## Bos taurus RP2 (Protein XRP2)

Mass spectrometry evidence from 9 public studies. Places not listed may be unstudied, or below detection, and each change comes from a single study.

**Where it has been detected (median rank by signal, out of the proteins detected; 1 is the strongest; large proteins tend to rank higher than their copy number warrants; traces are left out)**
milk somatic cells | no. 400 of 1500 (1 study)
submandibular gland | no. 830 of 3100 (1 study)
arcuate nucleus | no. 1900 of 4300 (1 study)
myoblasts | no. 2500 of 4800 (1 study)
testis | no. 2600 of 4400 (1 study)
kidney | no. 2900 of 5200 (1 study)

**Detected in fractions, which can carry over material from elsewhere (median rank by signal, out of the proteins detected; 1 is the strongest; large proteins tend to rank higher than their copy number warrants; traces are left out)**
seminal plasma, extracellular vesicles | no. 210 of 1800 (1 study)
rod outer segments, membranes | no. 270 of 2900 (1 study)
milk, extracellular vesicles | no. 150 of 500 (1 study)

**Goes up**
conventional differentiation medium vs undifferentiated myoblasts in myoblast medium, in primary bovine myoblast lines derived from skeletal muscle and expanded in culture: 1.8-fold (n=2)